Title: aps-2 (AdaPtin, Small chain (Clathrin associated complex)), Caenorhabditis elegans

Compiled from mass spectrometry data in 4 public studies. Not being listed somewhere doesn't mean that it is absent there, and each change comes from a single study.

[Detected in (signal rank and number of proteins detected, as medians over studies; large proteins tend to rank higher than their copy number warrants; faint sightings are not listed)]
- whole body | no. 2100 of 4900 (2 studies, 1600 to 2500)
- whole animal | no. 3000 of 6000 (1 study)
- young adult | no. 3400 of 4900 (1 study)